## Pentatricopeptide repeat-containing protein At1g19720 (DYW7), Arabidopsis thaliana [Q9FXH1]

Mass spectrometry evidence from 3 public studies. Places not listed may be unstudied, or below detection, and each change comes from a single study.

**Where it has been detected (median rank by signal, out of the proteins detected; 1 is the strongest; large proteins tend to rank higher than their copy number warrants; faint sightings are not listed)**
* shoot  #2200 of 3700 (1 study)
* whole plant  #6500 of 10000 (1 study)

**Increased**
* shoots of 14-day-old Arabidopsis thaliana seedlings grown on MS Gelzan plates | proUBQ10::sfGFP-MfnG (OMY-producing) vs wild type | 1.6-fold (n=3)

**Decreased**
* Arabidopsis thaliana Col-0 plants | carbon starvation vs control with carbon | quantified only in control (n=4)
* Arabidopsis thaliana Col-0 plants | nitrogen starvation vs control with nitrogen | quantified only in control (n=4)
* Arabidopsis thaliana plants | carbon starvation vs control with carbon, in atg5 knockout | quantified only in atg5 control (n=4)
* Arabidopsis thaliana plants | carbon starvation vs control with carbon, in atg7 knockout | quantified only in atg7 control (n=4)
* Arabidopsis thaliana plants | carbon starvation vs control with carbon, in atg8 nine-gene mutant | quantified only in atg8 control (n=4)